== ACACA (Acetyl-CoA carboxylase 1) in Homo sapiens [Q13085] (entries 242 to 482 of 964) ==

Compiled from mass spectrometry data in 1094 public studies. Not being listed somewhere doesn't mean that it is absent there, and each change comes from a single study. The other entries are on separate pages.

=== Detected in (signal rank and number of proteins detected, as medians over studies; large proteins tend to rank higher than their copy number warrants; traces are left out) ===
• U2OS cells  rank 1300 of 6400 (15 studies, middle half 810 to 1600)
• Ramos cells  rank 1100 of 4500 (5 studies, 470 to 1300)
• EGI-1 cells  rank 1200 of 5800 (1 study)
• MDA-MB-231 cells  rank 1100 of 4700 (32 studies, middle half 840 to 1700)
• HPNE cells  rank 1200 of 4900 (1 study)
• RC-K8 cells  rank 1500 of 7800 (1 study)
• KMS-34 cells  rank 1100 of 4700 (1 study)
• THP-1 cells  rank 1200 of 5500 (14 studies, middle half 1100 to 1500)
• RKO cells  rank 1200 of 5600 (8 studies, middle half 1100 to 1400)
• H226 cells  rank 920 of 3100 (1 study)
• keratinocytes  rank 1000 of 4000 (5 studies, 600 to 2100)
• Mono-Mac-6 cells  rank 1300 of 6000 (1 study)
• THP-1 cells (Homo sapiens with Semliki Forest virus)  rank 1200 of 4900 (1 study)
• U-87 MG cells  rank 1200 of 5200 (4 studies, 950 to 3600)
• T2 cells  rank 1100 of 4700 (1 study)
• OCI-AML2 cells  rank 1300 of 6100 (1 study)
• neural progenitor cells  rank 1300 of 6500 (4 studies, 980 to 3500)
• CHLA-266 cells  rank 870 of 2700 (1 study)
• trophectoderm-like cells  rank 1600 of 8600 (1 study)
• placenta barrier model  rank 1400 of 7000 (1 study)
• NUGC-4 cells  rank 810 of 2300 (1 study)
• bone marrow-derived mesenchymal stromal cells  rank 430 of 650 (1 study)
• pancreatic neuroendocrine neoplasm  rank 1400 of 7000 (1 study)
• OCI-AML3 cells  rank 1200 of 5100 (2 studies)
• SK-HEP-1 cells  rank 1000 of 3600 (1 study)
• pericytes (Homo sapiens with Severe acute respiratory syndrome coronavirus 2)  rank 1400 of 6500 (1 study)
• BT-20 cells  rank 1500 of 8100 (1 study)
• OCI-AML5 cells  rank 1300 of 5900 (1 study)
• RT-112 cells  rank 870 of 2600 (2 studies, 390 to 1400)
• KCNR cells  rank 1600 of 8700 (1 study)
• HaCaT cells  rank 1500 of 7100 (4 studies, 1000 to 2700)
• T-ALL cells  rank 1200 of 4800 (2 studies, 940 to 1500)
• UPMD2 cells  rank 980 of 3200 (1 study)
• SW480 cells  rank 1500 of 6900 (7 studies, 330 to 3000)
• PC-3 cells  rank 1300 of 5800 (10 studies, middle half 1100 to 1800)
• MRC-5 cells  rank 1200 of 4700 (2 studies, 760 to 1700)
• NCI-H838 cells  rank 990 of 3100 (1 study)
• luminal progenitor cells  rank 1400 of 5800 (1 study)
• HEK293T cells (Homo sapiens with Severe acute respiratory syndrome coronavirus 2)  rank 1300 of 5200 (1 study)
• MCF-7 cells  rank 1300 of 5400 (25 studies, middle half 880 to 2200)
• A1847 cells  rank 1200 of 4400 (1 study)
• midbrain organoids  rank 1200 of 4400 (2 studies, 910 to 1400)
• SeAx cells  rank 1000 of 3500 (1 study)
• KM12 cells  rank 1300 of 5500 (2 studies, 990 to 1700)
• brainstem organoids  rank 980 of 3000 (1 study)
• 2102Ep cells  rank 1000 of 3200 (1 study)
• tumor  rank 1400 of 6200 (1 study)
• SGBS preadipocytes  rank 920 of 2600 (1 study)
• MOLM-13 cells  rank 1200 of 4800 (4 studies, 800 to 1800)
• neural stem cell spheroids  rank 920 of 2600 (1 study)
• NCI-H1975 cells  rank 1300 of 5500 (2 studies, 530 to 2100)
• white matter  rank 1300 of 5200 (2 studies, 480 to 2100)
• hepatic progenitor cells  rank 1100 of 3400 (1 study)
• RPMI-8226 cells  rank 1400 of 6200 (2 studies, 1000 to 1900)
• MD55A3 cells  rank 1600 of 7700 (1 study)
• A549-ACE2 cells (Homo sapiens with Severe acute respiratory syndrome-related coronavirus)  rank 1400 of 5700 (1 study)
• pancreatic duct-like organoids  rank 1300 of 5200 (2 studies, 740 to 1900)
• NCI-H1650 cells  rank 1100 of 3300 (1 study)
• hepatocyte spheroids  rank 1100 of 3400 (2 studies, 380 to 1800)
• A549-ACE2 cells  rank 1400 of 5700 (3 studies, 350 to 1500)
• Ishikawa cells  rank 1400 of 5400 (2 studies, 610 to 2100)
• Mast97 cells  rank 1700 of 8700 (1 study)
• prostate cancer organoids  rank 1600 of 7100 (1 study)
• HepG2 cells  rank 1400 of 6000 (20 studies, middle half 860 to 2000)
• NCI-H660 cells  rank 1800 of 9500 (1 study)
• dermal lymphatic endothelial cells  rank 1300 of 4600 (1 study)
• urinary bladder  rank 1300 of 4600 (1 study)
• glioblastoma stem cells  rank 1100 of 3400 (1 study)
• urothelial tumoroids  rank 1200 of 3800 (1 study)
• HEK293T cells (Homo sapiens with Human immunodeficiency virus 2)  rank 540 of 820 (1 study)
• SiHa cells (Homo sapiens with Human papillomavirus type 16)  rank 1200 of 3900 (1 study)
• high-grade glioma  rank 1100 of 3500 (2 studies, 660 to 1600)
• iPSC-derived dopaminergic neurons  rank 1800 of 8800 (1 study)
• breast tumor  rank 1200 of 4000 (4 studies, 480 to 2100)
• H441 cells  rank 1700 of 7700 (2 studies, 1400 to 1900)
• Ewing sarcoma xenograft tumors (Homo sapiens with Mus musculus)  rank 1400 of 5600 (1 study)
• A549-ACE2 cells (Homo sapiens with Severe acute respiratory syndrome coronavirus 2)  rank 1400 of 5700 (3 studies, 350 to 1400)
• BLM cells  rank 1700 of 7700 (1 study)
• SaOS-2 cells  rank 1400 of 5400 (2 studies, 650 to 2200)
• lymphoma cell lines  rank 1800 of 9100 (1 study)
• liver spheroids  rank 1500 of 5900 (1 study)
• T-REx-293 cells  rank 1600 of 7100 (2 studies, 900 to 2400)
• EA.hy926 cells  rank 1700 of 7900 (2 studies, 1600 to 1900)
• HPAF-II cells  rank 1400 of 4900 (1 study)
• iPSC-derived myoblasts  rank 1500 of 5700 (1 study)
• hippocampal graft (Homo sapiens with Mus musculus)  rank 1700 of 7600 (1 study)
• intestinal organoid monolayers (Homo sapiens with microbial community)  rank 1600 of 6300 (1 study)
• WPMY-1 cells  rank 1100 of 3100 (1 study)
• LGG275 astrocytoma cells  rank 1400 of 5300 (1 study)
• cerebral organoids  rank 1500 of 5700 (8 studies, middle half 1200 to 2100)
• JeKo-1 cells  rank 1500 of 5500 (1 study)
• IGROV1 cells  rank 1400 of 5200 (1 study)
• RD cells  rank 1800 of 7700 (2 studies, 1700 to 1800)
• 786-O cells  rank 610 of 920 (2 studies, 110 to 1100)
• glioblastoma cells  rank 1600 of 6400 (5 studies, 350 to 2000)
• HEK293T cells  rank 1500 of 5600 (39 studies, middle half 990 to 1800)
• ACHN cells  rank 1200 of 3400 (1 study)
• QBI-293 cells  rank 1700 of 7000 (1 study)
• motor cortex  rank 1100 of 3000 (1 study)
• HUVEC-CS cells  rank 1600 of 5900 (1 study)
• A431/CCKBR cells  rank 1200 of 3500 (1 study)
• testis  rank 1600 of 5700 (1 study)
• Jurkat cells  rank 1700 of 6500 (14 studies, middle half 1500 to 1900)
• HEK293 cells  rank 1600 of 6000 (45 studies, middle half 1100 to 2200)
• MAST109 cells  rank 2000 of 8700 (1 study)
• DU145 cells  rank 1600 of 6200 (2 studies, 1500 to 1800)
• valve interstitial cells  rank 1800 of 7600 (1 study)
• RERF-LC-KJ cells  rank 1200 of 3300 (1 study)
• Purkinje cells  rank 1200 of 3400 (1 study)
• HPDE cells  rank 1100 of 2500 (1 study)
• Merkel cell carcinoma xenograft tumor (Homo sapiens with Mus musculus)  rank 2200 of 11000 (1 study)
• HFE cells  rank 870 of 1700 (1 study)
• A431 cells  rank 1700 of 6200 (4 studies, 1100 to 2800)
• HEK293 Flp-In cells  rank 1900 of 8400 (1 study)
• SH-SY5Y cells  rank 1800 of 7500 (12 studies, middle half 1300 to 2600)
• DLD-1 cells  rank 1400 of 4600 (7 studies, 910 to 1800)
• subcutaneous adipose tissue  rank 1200 of 3100 (4 studies, 640 to 2000)
• A375 cells  rank 1700 of 6000 (13 studies, middle half 630 to 1800)
• HepAD38 cells  rank 1400 of 4400 (1 study)
• EOL-1 cells  rank 1600 of 5900 (1 study)
• MV4-11 cells  rank 1800 of 7000 (4 studies, 840 to 2300)
• U1 cells (Homo sapiens with Human immunodeficiency virus 1)  rank 1700 of 6400 (1 study)
• SW620 cells  rank 1800 of 6500 (5 studies, 1000 to 2800)
• cholangiocytes  rank 1900 of 7500 (1 study)
• exocrine pancreas parenchyma  rank 1700 of 5900 (1 study)
• iPSC-derived midbrain progenitor cells  rank 1800 of 6700 (1 study)
• iPSC-derived cardiomyocytes  rank 1800 of 6400 (4 studies, 1300 to 2700)
• cancer-associated fibroblasts  rank 1800 of 6700 (2 studies, 620 to 3000)
• gingival fibroblasts (Homo sapiens with Human alphaherpesvirus 1)  rank 1600 of 5200 (1 study)
• hESC-derived organoids  rank 1900 of 7200 (1 study)
• ERα-CALUX cells  rank 1500 of 4700 (1 study)
• NCH82 cells  rank 1100 of 2600 (1 study)
• Tig120 fibroblasts  rank 1300 of 3500 (1 study)
• hepatic stellate cells  rank 1800 of 6400 (1 study)
• Huh7 cells (Homo sapiens with Severe acute respiratory syndrome coronavirus 2)  rank 1700 of 5900 (2 studies, 600 to 2900)
• MO3.13 cells  rank 1000 of 2000 (3 studies, 860 to 1100)
• SK-N-BE(2)-C cells  rank 1600 of 4700 (1 study)
• Capan-2 cells  rank 1600 of 4900 (1 study)
• aortic endothelial cells  rank 1800 of 6100 (2 studies, 760 to 2800)
• QH cells  rank 1400 of 3500 (1 study)
• HUVEC  rank 1900 of 6500 (5 studies, 1400 to 3100)
• H1299 cells  rank 2000 of 7300 (3 studies, 1600 to 2400)
• granulosa cells  rank 1500 of 4000 (4 studies, 1100 to 1800)
• jejunal enteroids  rank 1900 of 6700 (1 study)
• ACH-3P cells  rank 1200 of 2600 (1 study)
• BJ-5ta cells  rank 1900 of 6400 (1 study)
• liver  rank 1600 of 4700 (18 studies, middle half 970 to 1900)
• H4 neuroglioma cells  rank 1400 of 3500 (1 study)
• esophagus  rank 1600 of 4600 (4 studies, 1100 to 2300)
• LS174T cells  rank 1600 of 4700 (2 studies, 1500 to 1800)
• U937 cells  rank 1900 of 6100 (4 studies, 1100 to 3100)
• SK-MEL-147 cells  rank 2100 of 8000 (1 study)
• synovial fibroblasts  rank 1900 of 6000 (1 study)
• visceral adipose tissue  rank 1100 of 2300 (3 studies, 340 to 1200)
• Caki-1 cells  rank 1300 of 2800 (2 studies)
• cerebral cortex  rank 1800 of 5500 (5 studies, 1300 to 2200)
• colon mucosa  rank 1700 of 4900 (1 study)
• synovial membrane  rank 2000 of 7000 (1 study)
• head and neck squamous cell carcinoma tumor  rank 2300 of 9200 (1 study)
• HT-1080 cells  rank 1700 of 5000 (5 studies, 1100 to 2800)
• A673 cells  rank 1900 of 5900 (2 studies, 1500 to 2300)
• SEM cells  rank 2200 of 8100 (1 study)
• BE(2)-C cells  rank 1800 of 5400 (2 studies, 1600 to 2000)
• NBL-S cells  rank 1500 of 3900 (1 study)
• ES-2 cells  rank 1700 of 4800 (1 study)
• colon cancer cells  rank 2000 of 6100 (1 study)
• OECM-1 cells  rank 2000 of 6700 (1 study)
• hepatocyte-like cells  rank 1400 of 3300 (1 study)
• hepatocytes  rank 1500 of 3500 (7 studies, 1100 to 2700)
• cardiac organoids  rank 1800 of 5200 (2 studies, 1400 to 2200)
• H1944 cells  rank 1300 of 2700 (1 study)
• SK-MEL-2 cells  rank 2100 of 6600 (1 study)
• substantia nigra  rank 1800 of 5000 (2 studies, 1500 to 2100)
• pancreatic β-like cell spheroids  rank 1200 of 2400 (1 study)
• astrocytes  rank 1600 of 4000 (3 studies, 1400 to 3000)
• skin  rank 1700 of 4700 (5 studies, 1100 to 2400)
• Flp-In 293 cells  rank 2200 of 7700 (1 study)
• primary hepatocytes  rank 1900 of 5400 (2 studies, 1800 to 2000)
• MelJuSo cells  rank 1800 of 5000 (2 studies, 1700 to 1900)
• bone marrow mesenchymal stromal cells  rank 1900 of 5800 (1 study)
• SNU-387 cells  rank 2000 of 6300 (2 studies, 1300 to 2800)
• DKFZ-BT40 cells  rank 1900 of 5600 (1 study)
• H292 cells  rank 1100 of 1700 (1 study)
• cortical plate  rank 1300 of 2600 (1 study)
• 451Lu cells  rank 1600 of 4000 (1 study)
• MKL-1 cells (Homo sapiens with Merkel cell polyomavirus)  rank 1600 of 3900 (1 study)
• umbilical vein endothelial cells  rank 2000 of 5600 (4 studies, 1100 to 3600)
• VM-Cub-1 cells  rank 1300 of 2400 (1 study)
• OV81.2 cells  rank 2200 of 7200 (1 study)
• HFF-1 cells  rank 1800 of 4700 (4 studies, 1500 to 2200)
• limbal epithelial stem cells  rank 1700 of 4100 (1 study)
• CD8+ CAR-T cells  rank 2100 of 6400 (1 study)
• cortical neurons  rank 1200 of 2200 (1 study)
• C-28/I2 cells  rank 1600 of 3800 (1 study)
• GP2d cells  rank 2100 of 6200 (1 study)
• BT12 cells  rank 1300 of 2400 (1 study)
• lung  rank 2000 of 5800 (5 studies, 760 to 3900)
• pluripotent stem cell-derived neurons  rank 1700 of 4100 (1 study)
• RPE1 cells  rank 1700 of 3800 (4 studies, 1600 to 2600)
• differentiated neurons  rank 1500 of 3200 (1 study)
• pancreatic stroma  rank 2000 of 5300 (1 study)
• MNT-1 cells  rank 2100 of 5800 (2 studies, 1400 to 2700)
• skin organoid epidermis  rank 2300 of 7100 (1 study)
• liver metastasis  rank 2300 of 7000 (1 study)
• stem cell-derived islets  rank 1900 of 4700 (1 study)
• epidermis  rank 1200 of 1900 (1 study)
• HFE145 cells  rank 1300 of 2400 (1 study)
• temporal cortex  rank 1900 of 4800 (2 studies, 1500 to 2300)
• ventricular zone  rank 1400 of 2600 (1 study)
• acute myeloid leukemia cells  rank 1800 of 4300 (1 study)
• MM.1S cells  rank 2200 of 6400 (6 studies, 620 to 2400)
• ABC-1 cells  rank 1600 of 3300 (1 study)
• mammary xenograft tumor (Homo sapiens with Mus musculus)  rank 2500 of 8100 (1 study)
• glioblastoma tumor  rank 1600 of 3100 (1 study)
• Huh7 xenograft tumor (Homo sapiens with Mus musculus)  rank 1800 of 4400 (1 study)
• brain  rank 2000 of 4900 (4 studies, 1100 to 2700)
• KGN cells  rank 1800 of 4100 (3 studies, 1100 to 2100)
• HFF-1 cells (Homo sapiens with Monkeypox virus)  rank 1500 of 3000 (1 study)
• hTERT RPE-1 cells  rank 2400 of 7100 (3 studies, 270 to 3200)
• SU-DIPGXIII cells  rank 1400 of 2600 (1 study)
• mature monocyte-derived dendritic cells  rank 1700 of 3800 (1 study)
• HFF-1 cells (Homo sapiens with Human betaherpesvirus 5)  rank 2000 of 5100 (1 study)
• brain organoids (Homo sapiens with Oropouche virus)  rank 2000 of 5200 (1 study)
• pheochromocytoma cells  rank 1700 of 3600 (1 study)
• C1R cells  rank 1300 of 2200 (1 study)
• brain endothelial cells  rank 2600 of 8500 (1 study)
• mesenchymal stem cells  rank 2300 of 6300 (3 studies, 830 to 2300)
• SK-MEL-239 cells  rank 2000 of 4700 (1 study)
• intestine  rank 1500 of 2600 (1 study)
• EBC-1 cells  rank 2400 of 7100 (1 study)
• urothelial tumor cells  rank 1800 of 3700 (1 study)
• colorectal tumor  rank 2300 of 6100 (3 studies, 1400 to 2400)
• HCC1937 cells  rank 1900 of 4100 (1 study)
• kidney endothelial cells  rank 2700 of 8500 (1 study)
• fibroblasts (Homo sapiens with Human betaherpesvirus 5)  rank 2400 of 6900 (1 study)
• HEK293A cells  rank 1900 of 4400 (1 study)
• ileum  rank 1700 of 3500 (1 study)
• A375R cells  rank 2200 of 5600 (1 study)
• oocytes  rank 1300 of 1900 (1 study)
• epidermis of skin equivalent  rank 1800 of 3700 (1 study)
• JHOC-5 cells  rank 2500 of 6900 (2 studies, 1700 to 3200)